Title: TGM2, Protein-glutamine gamma-glutamyltransferase 2 in Gallus gallus

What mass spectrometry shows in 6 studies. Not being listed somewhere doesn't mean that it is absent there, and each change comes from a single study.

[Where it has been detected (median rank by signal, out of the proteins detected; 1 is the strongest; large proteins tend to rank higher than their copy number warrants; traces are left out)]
bursa of Fabricius (Gallus gallus with Reticuloendotheliosis virus)  no. 30 of 5600 (1 study)
embryonic fibroblasts  no. 51 of 2300 (1 study)
breast muscle  no. 210 of 400 (1 study)
liver  no. 1000 of 5300 (1 study)
brain  no. 3800 of 6300 (1 study)

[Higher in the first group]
day 15 vs day 1 of chondrogenic culture, in chondrogenic micromass cultures from chicken embryonic limb bud chondroprogenitor cells: 19-fold (n=3)
day 6 vs day 1 of chondrogenic culture, in chondrogenic micromass cultures from chicken embryonic limb bud chondroprogenitor cells: 14-fold (n=3)